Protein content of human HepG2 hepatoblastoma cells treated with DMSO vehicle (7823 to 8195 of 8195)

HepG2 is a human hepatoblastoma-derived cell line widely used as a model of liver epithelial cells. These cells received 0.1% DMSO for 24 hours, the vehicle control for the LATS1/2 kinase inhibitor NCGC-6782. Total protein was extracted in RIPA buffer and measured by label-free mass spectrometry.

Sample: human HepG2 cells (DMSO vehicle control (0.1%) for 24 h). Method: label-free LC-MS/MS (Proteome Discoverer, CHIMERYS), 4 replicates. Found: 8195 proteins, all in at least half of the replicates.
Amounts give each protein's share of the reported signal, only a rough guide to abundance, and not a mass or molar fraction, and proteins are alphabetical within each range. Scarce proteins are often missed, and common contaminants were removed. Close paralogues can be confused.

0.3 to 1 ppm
gene_name,accession
BOD1,Q96IK1
CCNDBP1,O95273
CDKN2C,P42773
CEP120,Q8N960
CLEC11A,Q9Y240
DTWD2,Q8NBA8
EEF1AKMT4-ECE2,P0DPD8
ETV6,P41212
EVI2B,P34910
FADS3,Q9Y5Q0
FGF2,P09038
FSD1,Q9BTV5
FZD4,Q9ULV1
GPATCH2L,Q9NWQ4
GSKIP,Q9P0R6
GSPT2,Q8IYD1
GSTM1,P09488
HBP1,O60381
HDGFL3,Q9Y3E1
HELB,Q8NG08
HHEX,Q03014
HPR,P00739
KCTD6,Q8NC69
KIT,P10721
KLHL8,Q9P2G9
KMT5A,Q9NQR1
LYSMD2,Q8IV50
MAP4K2,Q12851
NFIA,Q12857
P3H2,Q8IVL5
PDE10A,Q9Y233
POMT2,Q9UKY4
PORCN,Q9H237
R3HCC1,Q9Y3T6
RNF146,Q9NTX7
SENP7,Q9BQF6
STK17A,Q9UEE5
STRIP2,Q9ULQ0
TANC2,Q9HCD6
TMC7,Q7Z402
TNC,P24821
TRIM16,O95361
TRMT10A,Q8TBZ6
TTC33,Q6PID6
UNC119,Q13432
USP27X,A6NNY8
USP38,Q8NB14
WDR54,Q9H977
ZNF503,Q96F45
ZNF791,Q3KP31

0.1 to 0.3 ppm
gene,accession
ACOT2,P49753
ADCY7,P51828
AGAP2,Q99490
AHI1,Q8N157
ANKRD12,Q6UB98
ARHGAP30,Q7Z6I6
ARHGAP39,Q9C0H5
ARL4C,P56559
ARL6,Q9H0F7
ATF7IP2,Q5U623
ATP5IF1,Q9UII2
BAHD1,Q8TBE0
BMP4,P12644
BNC1,Q01954
BNIP2,Q12982
BRWD3,Q6RI45
BTBD10,Q9BSF8
BTBD9,Q96Q07
C1orf174,Q8IYL3
C2CD3,Q4AC94
CADPS,Q9ULU8
CALHM5,Q8N5C1
CAMK2A,Q9UQM7
CARMIL2,Q6F5E8
CASP2,P42575
CBLB,Q13191
CCDC28A,Q8IWP9
CCNE1,P24864
CDC25B,P30305
CELSR1,Q9NYQ6
CEP63,Q96MT8
CGN,Q9P2M7
CHFR,Q96EP1
COL2A1,P02458
CPNE8,Q86YQ8
CRACD,Q6ZU35
CSF1,P09603
CUL9,Q8IWT3
CYP2U1,Q7Z449
DCAF15,Q66K64
DENND3,A2RUS2
DEPDC1,Q5TB30
DGKD,Q16760
DMWD,Q09019
DOCK11,Q5JSL3
DPH6,Q7L8W6
DUS4L,O95620
DYNLT3,P51808
EEF1AKMT2,Q5JPI9
EIF1B,O60739
EIF2AK1,Q9BQI3
EVL,Q9UI08
EYA4,O95677
FAM171A2,A8MVW0
FBN1,P35555
FBXL17,Q9UF56
FBXO42,Q6P3S6
FLI1,Q01543
FNIP1,Q8TF40
GALNT6,Q8NCL4
GATAD1,Q8WUU5
GLIPR2,Q9H4G4
GMIP,Q9P107
GPRIN1,Q7Z2K8
GPSM2,P81274
GTF2H2,Q13888
GTF2H2C,Q6P1K8
H1-6,P22492
H2AX,P16104
HDAC7,Q8WUI4
HIVEP2,P31629
HLA-F,P30511
HOXA5,P20719
HOXB4,P17483
HSPBAP1,Q96EW2
IL1A,P01583
IPPK,Q9H8X2
IRAK2,O43187
IRAK4,Q9NWZ3
JAK2,O60674
KATNAL2,Q8IYT4
KATNIP,O60303
KCTD15,Q96SI1
KDELR2,P33947
KDM4D,Q6B0I6
KLF6,Q99612
KLHL18,O94889
KNSTRN,Q9Y448
LENG9,Q96B70
LIMK1,P53667
LRR1,Q96L50
LRRC7,Q96NW7
LSM11,P83369
MAGEA2,P43356
MAP3K21,Q5TCX8
MAP9,Q49MG5
MAPKAPK5,Q8IW41
MAPT,P10636
MAST4,O15021
MCPH1,Q8NEM0
MCRIP2,Q9BUT9
MCTS2,A0A3B3IRV3
MCUB,Q9NWR8
MED29,Q9NX70
MEX3C,Q5U5Q3
MEX3D,Q86XN8
MICALL2,Q8IY33
MIER3,Q7Z3K6
MIGA1,Q8NAN2
MLLT11,Q13015
MMP2,P08253
MOB3A,Q96BX8
MPP2,Q14168
MSI1,O43347
MYH6,P13533
NAB1,Q13506
NABP1,Q96AH0
NAV3,Q8IVL0
NCKAP5L,Q9HCH0
NDOR1,Q9UHB4
NRCAM,Q92823
NTAN1,Q96AB6
NXT2,Q9NPJ8
OSBPL5,Q9H0X9
OTUD7A,Q8TE49
PAG1,Q9NWQ8
PAIP2,Q9BPZ3
PAM,P19021
PBX3,P40426
PCK1,P35558
PGBD1,Q96JS3
PHF1,O43189
PIMREG,Q9BSJ6
PIP5K1B,O14986
PIP5K1C,O60331
PJA1,Q8NG27
POC5,Q8NA72
PODXL2,Q9NZ53
POLM,Q9NP87
POM121,Q96HA1
POM121B,A6NF01
PPP1R35,Q8TAP8
PPP1R3D,O95685
PTPN18,Q99952
PTS,Q03393
PWWP3A,Q2TAK8
RAB11FIP2,Q7L804
RAB28,P51157
RAP1GAP2,Q684P5
RASSF3,Q86WH2
RBM47,A0AV96
RCHY1,Q96PM5
REV1,Q9UBZ9
RHBDD2,Q6NTF9
RHBDF1,Q96CC6
RPL10L,Q96L21
RPS6KA5,O75582
RTN4RL2,Q86UN3
SALL2,Q9Y467
SAMD8,Q96LT4
SASH1,O94885
SAV1,Q9H4B6
SEL1L3,Q68CR1
SERPINB2,P05120
SERPINB7,O75635
SETD6,Q8TBK2
SFT2D2,O95562
SLC25A23,Q9BV35
SLC26A11,Q86WA9
SLC9A7,Q96T83
SMYD4,Q8IYR2
SNRNP35,Q16560
SOX12,O15370
SPHK2,Q9NRA0
SPIN2A,Q99865
SSBP4,Q9BWG4
SV2A,Q7L0J3
SYDE1,Q6ZW31
SZT2,Q5T011
TBC1D12,O60347
TECPR1,Q7Z6L1
TECPR2,O15040
TET1,Q8NFU7
TFAP2D,Q7Z6R9
TGFB2,P61812
TIE1,P35590
TMEM175,Q9BSA9
TOB2,Q14106
TRAF3,Q13114
TRAFD1,O14545
TRAK1,Q9UPV9
TRIM22,Q8IYM9
TRIM37,O94972
TRPM7,Q96QT4
TSC22D4,Q9Y3Q8
UBOX5,O94941
ULBP3,Q9BZM4
UMAD1,C9J7I0
UTP14C,Q5TAP6
VAMP4,O75379
ZBED4,O75132
ZBTB4,Q9P1Z0
ZBTB48,P10074
ZEB2,O60315
ZHX3,Q9H4I2
ZKSCAN4,Q969J2
ZNF146,Q15072
ZNF264,O43296
ZNF274,Q96GC6
ZNF277,Q9NRM2
ZNF462,Q96JM2
ZNF507,Q8TCN5
ZNF552,Q9H707
ZNF618,Q5T7W0
ZNF624,Q9P2J8
ZNF696,Q9H7X3
ZNF746,Q6NUN9
ZNF823,P16415
ZNF845,Q96IR2

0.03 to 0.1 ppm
symbol,protein_id
ABCB4,P21439
ADAT1,Q9BUB4
AGPAT2,O15120
AMPD3,Q01432
ANKRD26,Q9UPS8
APPBP2,Q92624
ARHGAP45,Q92619
ARL14EP,Q8N8R7
BTG3,Q14201
CALB2,P22676
CAPN5,O15484
CBARP,Q8N350
CCDC71,Q8IV32
CDKL5,O76039
CNNM1,Q9NRU3
CRAMP1,Q96RY5
CUEDC2,Q9H467
CYTH2,Q99418
DCLRE1A,Q6PJP8
DRP2,Q13474
E2F8,A0AVK6
EFNA5,P52803
EFNB2,P52799
EPHA4,P54764
ETAA1,Q9NY74
EXO1,Q9UQ84
FANCM,Q8IYD8
FBN2,P35556
FBXW7,Q969H0
FCHSD1,Q86WN1
FOXO1,Q12778
GATA6,Q92908
HELQ,Q8TDG4
HOXB6,P17509
HOXB9,P17482
IFT57,Q9NWB7
IGSF3,O75054
JUNB,P17275
KIF3C,O14782
LAMA4,Q16363
LOXL1,Q08397
MECOM,Q03112
MFSD6,Q6ZSS7
MON1A,Q86VX9
MTF1,Q14872
MYBL1,P10243
MYO9A,B2RTY4
NEFM,P07197
NPR2,P20594
NR1H2,P55055
P4HTM,Q9NXG6
PDGFC,Q9NRA1
PLXNA3,P51805
POTEF,A5A3E0
PPP1R26,Q5T8A7
PRKAG2,Q9UGJ0
PRKCE,Q02156
RASSF8,Q8NHQ8
RC3H2,Q9HBD1
RELT,Q969Z4
RGPD2,P0DJD1
RNF43,Q68DV7
RWDD2B,P57060
SARM1,Q6SZW1
SDCCAG8,Q86SQ7
SGCB,Q16585
SH2D5,Q6ZV89
SH3BP5,O60239
SKA2,Q8WVK7
SLC25A35,Q3KQZ1
SLC25A39,Q9BZJ4
SLC4A10,Q6U841
SMCR8,Q8TEV9
SNX16,P57768
SPATA2,Q9UM82
STAT5A,P42229
STC2,O76061
TAGLN3,Q9UI15
TCP11L2,Q8N4U5
TFE3,P19532
TMSB10,P63313
TNFAIP2,Q03169
ULBP2,Q9BZM5
WDR24,Q96S15
YAE1,Q9NRH1
ZNF343,Q6P1L6
ZNF385A,Q96PM9
ZNF395,Q9H8N7
ZNF574,Q6ZN55
ZNF827,Q17R98
ZNF888,P0CJ79
ZSCAN26,Q16670

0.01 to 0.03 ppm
gene,protein_id
ANKRD1,Q15327
FOXR2,Q6PJQ5
GRHL1,Q9NZI5
HPSE,Q9Y251
SP140,Q13342
TIMM17A,Q99595
USP53,Q70EK8

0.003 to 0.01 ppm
gene_name,protein_id
CCDC61,Q9Y6R9
NUDT12,Q9BQG2
RHOQ,P17081
TIMP1,P01033
ZMAT3,Q9HA38